# sseA – Probable 3-mercaptopyruvate sulfurtransferase, Pseudomonas aeruginosa [Q9I452]

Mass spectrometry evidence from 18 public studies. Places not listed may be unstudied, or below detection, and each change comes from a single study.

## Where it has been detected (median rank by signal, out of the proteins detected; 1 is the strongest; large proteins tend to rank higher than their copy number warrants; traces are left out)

- cultured cells: rank 690 of 2700 (15 studies, middle half 560 to 970)
- cultured cells (Pseudomonas aeruginosa with Pseudomonas phage phiKZ): rank 1400 of 3300 (1 study)
- intracellular in epithelial cells (Pseudomonas aeruginosa with Homo sapiens): rank 2000 of 4200 (1 study)

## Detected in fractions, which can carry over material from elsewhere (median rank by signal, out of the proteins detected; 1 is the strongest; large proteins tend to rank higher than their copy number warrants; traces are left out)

- cultured cells, soluble fraction: rank 580 of 2200 (1 study)
- cultured cells, membranes: rank 800 of 3600 (1 study)

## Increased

- Pseudomonas aeruginosa cultured in LB medium to early stationary phase; oxaborole-resistant mutant 5 vs wild type: 1.6× (n=4)
- Pseudomonas aeruginosa cultured in LB medium to early stationary phase; oxaborole-resistant mutant 7 vs wild type: 1.6× (n=4)
- Pseudomonas aeruginosa cultured in LB medium to early stationary phase; oxaborole-resistant mutant 10 vs wild type: 1.6× (n=4)
- Pseudomonas aeruginosa cultured in LB medium to early stationary phase; oxaborole-resistant mutant 11 vs wild type: 1.7× (n=4)

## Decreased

- Pseudomonas aeruginosa clinical isolate LESB58 grown in cation-adjusted Mueller-Hinton broth; carbenicillin (4 h) vs untreated 4 h control: 1.6× (n=4)

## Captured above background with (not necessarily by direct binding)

- probe-labelled, biotin-enriched proteins from Pseudomonas aeruginosa PAO1 cells; heme probe IW02 vs DMSO: 2.4× (n=4)
- probe-labelled, biotin-enriched proteins from Pseudomonas aeruginosa PAO1 cells; heme probe IW28 vs DMSO: 2.3× (n=4)